# Mus musculus Colgalt1, Procollagen galactosyltransferase 1 (entries 1 to 184 of 368)

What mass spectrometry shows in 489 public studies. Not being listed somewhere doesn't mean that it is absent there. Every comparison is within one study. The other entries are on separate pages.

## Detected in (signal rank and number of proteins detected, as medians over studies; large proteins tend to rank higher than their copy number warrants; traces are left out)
* lymph node fibroblastic reticular cells: rank 230 of 2800 (1 study)
* lung fibroblasts: rank 390 of 7100 (1 study)
* NSC-34 cells: rank 380 of 6300 (1 study)
* pericytes: rank 450 of 5000 (1 study)
* MutuDC cells: rank 520 of 6400 (1 study)
* N9 microglia: rank 520 of 6300 (1 study)
* cardiac outflow tract: rank 580 of 6200 (1 study)
* KP-1 cells: rank 500 of 3600 (1 study)
* bone marrow inflammatory monocytes: rank 690 of 6700 (1 study)
* J774A.1 cells: rank 660 of 5900 (1 study)
* fibroblasts: rank 700 of 6400 (2 studies, 490 to 910)
* MIN6 cells: rank 810 of 8300 (1 study)
* pulmonary artery smooth muscle cells: rank 420 of 2200 (1 study)
* calvarial osteoblasts: rank 630 of 4800 (1 study)
* macrophages: rank 670 of 5500 (2 studies, 580 to 760)
* hepatoma cells: rank 850 of 8600 (1 study)
* MEF cells: rank 680 of 5100 (1 study)
* bone marrow-derived dendritic cells: rank 510 of 2900 (2 studies, 500 to 520)
* cortical astrocytes: rank 770 of 6500 (1 study)
* pancreatic cancer cells: rank 830 of 7100 (1 study)
* tenocytes: rank 780 of 6200 (1 study)
* cardiac endothelial cells: rank 470 of 2100 (1 study)
* RAW264.7 cells: rank 630 of 3800 (6 studies, 300 to 820)
* bEnd.3 cells: rank 760 of 5300 (2 studies, 690 to 840)
* NCU10K cells: rank 630 of 3600 (1 study)
* Neuro-2a cells: rank 790 of 5200 (4 studies, 290 to 940)
* bone marrow-derived dendritic cells (Mus musculus with Murine coronavirus): rank 560 of 2600 (1 study)
* hematopoietic progenitor cells: rank 920 of 6600 (1 study)
* embryonic fibroblasts: rank 810 of 4800 (26 studies, middle half 590 to 1000)
* KPK cells: rank 710 of 3700 (1 study)
* CGR8 cells: rank 910 of 6000 (1 study)
* CLU177 cells: rank 820 of 4100 (1 study)
* NIH-3T3 cells: rank 870 of 4600 (8 studies, middle half 700 to 970)
* LM3 cells: rank 990 of 5800 (1 study)
* mIMCD-3 cells: rank 930 of 5100 (2 studies, 550 to 1300)
* liver-recruited macrophages: rank 910 of 4600 (1 study)
* spinal cord macrophages: rank 1200 of 8400 (1 study)
* alveolar macrophages: rank 870 of 4000 (1 study)
* Y1 cells: rank 800 of 3400 (1 study)
* intestinal crypts: rank 880 of 4100 (1 study)
* 3T3-L1 adipocytes: rank 750 of 3000 (1 study)
* splenic red pulp macrophages: rank 1100 of 6400 (1 study)
* podocytes: rank 1000 of 5500 (2 studies, 700 to 1400)
* blood myeloid cells: rank 1100 of 6000 (1 study)
* pluripotent stem cells: rank 1200 of 7000 (1 study)
* C2C12 cells: rank 1100 of 6100 (2 studies, 990 to 1300)
* blood progenitor cells: rank 1300 of 8300 (1 study)
* GT1-7 cells: rank 910 of 3700 (1 study)
* BMA3.1A7 cells: rank 1100 of 5500 (1 study)
* Hoxb8-FL cells: rank 770 of 2600 (1 study)
* muscle stem cells: rank 1200 of 5900 (2 studies, 490 to 1900)
* BV-2 cells: rank 1200 of 6000 (5 studies, 430 to 1400)
* forepaw: rank 920 of 3500 (1 study)
* small cell lung cancer cells: rank 1200 of 5700 (1 study)
* orthotopic ovarian tumor: rank 480 of 930 (1 study)
* bone marrow-derived macrophages: rank 950 of 3600 (13 studies, middle half 790 to 1300)
* kidney glomerulus: rank 1500 of 8800 (1 study)
* gonadal white adipocytes: rank 1400 of 7600 (1 study)
* preosteoclasts: rank 1200 of 5600 (1 study)
* iKras PDAC cells: rank 1200 of 5100 (1 study)
* Hepa 1-6 cells: rank 1500 of 7800 (1 study)
* cultured microglia: rank 1400 of 7000 (1 study)
* AML12 cells: rank 1100 of 4100 (3 studies, 920 to 1100)
* peritoneal macrophages: rank 1400 of 6800 (1 study)
* IMG microglial cells: rank 1500 of 7700 (2 studies, 1300 to 1700)
* aortic arch: rank 710 of 1700 (1 study)
* ovary: rank 1500 of 6900 (2 studies, 1300 to 1600)
* immortalized bone marrow-derived macrophages: rank 1200 of 4400 (5 studies, 970 to 1500)
* retinal progenitor cells: rank 1300 of 4700 (1 study)
* glomeruli: rank 1800 of 9700 (1 study)
* lung adenocarcinoma cells: rank 1400 of 5500 (1 study)
* cecal submucosal edema: rank 850 of 2100 (1 study)
* liver sinusoidal endothelial cells: rank 1500 of 6500 (1 study)
* primary myoblasts: rank 1400 of 5000 (2 studies, 1000 to 1700)
* hepatocytes: rank 1600 of 7100 (2 studies, 1200 to 2000)
* spermatocytes: rank 1600 of 7000 (1 study)
* Hoxb8-derived macrophages: rank 1400 of 5100 (2 studies, 1000 to 1700)
* liver endothelial cells: rank 1200 of 4100 (1 study)
* kidney medullary cells: rank 1300 of 4200 (1 study)
* pancreatic epithelial cells: rank 1400 of 5400 (1 study)
* neuroblastoma tumor: rank 1800 of 8200 (2 studies, 1700 to 1900)
* embryonic stem cells: rank 1400 of 4900 (26 studies, middle half 1100 to 1700)
* thoracic aorta: rank 1800 of 7900 (1 study)
* lineage-negative bone marrow cells: rank 1300 of 4000 (1 study)
* small intestine: rank 1600 of 6000 (2 studies, 1100 to 2000)
* LLC cells: rank 1500 of 5500 (1 study)
* AML cells: rank 1500 of 5600 (1 study)
* immortalized macrophages: rank 1200 of 3400 (2 studies, 990 to 1400)
* reprogrammed hepatocytes: rank 1300 of 3800 (1 study)
* TtT/GF cells: rank 900 of 2000 (1 study)
* E0771 cells: rank 1600 of 6000 (1 study)
* skin fibroblasts: rank 1500 of 5400 (1 study)
* anterior presomitic mesoderm: rank 1800 of 7500 (1 study)
* somites: rank 1800 of 7500 (1 study)
* spinal cord stem cell cultures: rank 1800 of 7700 (1 study)
* gastruloids: rank 1500 of 5000 (1 study)
* Ba/F3 cells: rank 1500 of 4900 (3 studies, 1100 to 1900)
* Hoxb8 progenitor cells: rank 1500 of 4800 (1 study)
* intestinal organoids: rank 1600 of 5300 (2 studies, 1500 to 1600)
* colon epithelium (Mus musculus with Citrobacter rodentium): rank 1700 of 6300 (1 study)
* granulosa cells: rank 1200 of 3200 (1 study)
* blastocyst: rank 1600 of 5200 (2 studies, 1100 to 2100)
* Pfa1 cells: rank 1400 of 4100 (1 study)
* C2C12 myotubes: rank 1300 of 3700 (4 studies, 1100 to 1700)
* aortic root: rank 1100 of 2400 (1 study)
* cytotoxic T cells: rank 1800 of 6600 (5 studies, 1600 to 2700)
* fetal liver HSPCs: rank 1400 of 3800 (1 study)
* bone marrow: rank 2000 of 7600 (2 studies, 1700 to 2300)
* C2C12 myoblasts: rank 940 of 1700 (1 study)
* posterior presomitic mesoderm: rank 2000 of 7400 (1 study)
* nucleus pulposus: rank 1500 of 4300 (1 study)
* glomerular endothelial cells: rank 1500 of 4000 (1 study)
* sciatic nerve: rank 1900 of 6700 (4 studies, 1200 to 2300)
* lung: rank 1800 of 6000 (16 studies, middle half 1600 to 2200)
* spleen: rank 1900 of 6600 (11 studies, middle half 1700 to 2200)
* mesangial cells: rank 1400 of 3500 (1 study)
* colon epithelial cells: rank 1800 of 5800 (4 studies, 680 to 1900)
* back skin: rank 1400 of 3600 (1 study)
* lung neutrophils: rank 1500 of 3800 (1 study)
* cardiomyocytes: rank 1900 of 5800 (2 studies, 1600 to 2100)
* lung tumor-derived cells: rank 1000 of 1800 (1 study)
* glomerulus: rank 1800 of 5100 (4 studies, 1100 to 2700)
* osteoclasts: rank 1500 of 3400 (1 study)
* embryo head: rank 2100 of 7400 (1 study)
* peritoneal exudate cells: rank 1700 of 4700 (1 study)
* muscle satellite cells: rank 1300 of 2700 (1 study)
* diaphragm: rank 2000 of 6100 (1 study)
* cerebral microvessels: rank 1200 of 2300 (1 study)
* skeletal muscle: rank 1800 of 5100 (4 studies, 270 to 2400)
* Pfa1 embryonic fibroblasts: rank 1100 of 1900 (1 study)
* MPC3 cells: rank 1300 of 2500 (1 study)
* testis: rank 2200 of 7200 (5 studies, 500 to 3500)
* intestinal epithelial cells: rank 2300 of 7300 (1 study)
* epididymal white adipose tissue: rank 2000 of 5500 (4 studies, 1300 to 2900)
* subcutaneous white adipose tissue: rank 2100 of 6100 (3 studies, 1300 to 2800)
* large intestine: rank 2300 of 7300 (1 study)
* ML-1 cells: rank 2200 of 7000 (1 study)
* dorsal root ganglion: rank 2500 of 7900 (3 studies, 1700 to 2600)
* colon (Mus musculus with Citrobacter rodentium): rank 1900 of 4700 (1 study)
* Hoxb8-derived neutrophils: rank 1800 of 3900 (1 study)
* calvaria: rank 1900 of 4600 (1 study)
* gonadal adipose tissue: rank 2300 of 6400 (1 study)
* CD8+ T cells: rank 2300 of 6700 (11 studies, middle half 2200 to 2900)
* head: rank 2200 of 5800 (1 study)
* colon: rank 2000 of 4800 (7 studies, 1700 to 2600)
* liver: rank 2100 of 5200 (68 studies, middle half 1800 to 2400)
* leukemia stem cells: rank 2300 of 6100 (2 studies, 1800 to 2700)
* visceral adipose tissue: rank 2300 of 6300 (2 studies, 2100 to 2500)
* spermatogonia: rank 2200 of 5900 (2 studies, 2000 to 2500)
* superior mesenteric artery: rank 1400 of 2400 (1 study)
* jejunum: rank 2200 of 5400 (3 studies, 2100 to 3500)
* quadriceps muscle: rank 2000 of 4700 (2 studies, 1800 to 2200)
* B cells: rank 2500 of 7000 (2 studies, 1200 to 3700)
* ileum: rank 2300 of 6100 (1 study)
* paw skin: rank 2500 of 6900 (2 studies, 2400 to 2600)
* subcutaneous adipose tissue: rank 2400 of 6200 (2 studies, 2100 to 2600)
* embryo: rank 2300 of 5700 (1 study)
* bone marrow-derived macrophages (Mus musculus with Mycobacterium avium): rank 1400 of 2100 (1 study)
* sublingual gland: rank 1900 of 3900 (1 study)
* brain endothelial cells: rank 2300 of 5500 (3 studies, 900 to 2900)
* thymus: rank 2700 of 7900 (2 studies, 2400 to 3100)
* bone marrow monocytes: rank 2000 of 4100 (1 study)
* stomach: rank 2700 of 7700 (3 studies, 2000 to 3400)
* proximal colon: rank 2400 of 5900 (1 study)
* tendon: rank 1900 of 3600 (1 study)
* spinal cord neural stem cells: rank 2300 of 5400 (1 study)
* forearm bone: rank 2500 of 6400 (1 study)
* femur: rank 2500 of 6200 (1 study)
* aorta: rank 2100 of 4400 (3 studies, 1600 to 2400)
* neural stem cells: rank 2000 of 4000 (3 studies, 880 to 2200)
* T cells: rank 2700 of 6800 (2 studies, 2000 to 3400)
* tail tendon: rank 1600 of 2300 (1 study)
* pelvis: rank 2600 of 6100 (1 study)
* skin: rank 1700 of 2700 (3 studies, 1100 to 2200)
* primary hepatocytes: rank 2400 of 4900 (2 studies, 1600 to 3200)
* mast cells: rank 2700 of 6600 (1 study)
* RAW264.7 cells (Mus musculus with Streptococcus suis): rank 1800 of 2800 (1 study)
* distal colon: rank 2600 of 6000 (1 study)
* γδT17 cells: rank 2700 of 6100 (1 study)
* activated B cells: rank 3100 of 7800 (2 studies, 2900 to 3300)
* submandibular gland: rank 2200 of 3900 (1 study)
* sperm: rank 2400 of 4600 (2 studies, 1700 to 3100)
* peritoneal mast cells: rank 2400 of 4700 (1 study)
* Th2 cells: rank 3000 of 7200 (2 studies, 2300 to 3700)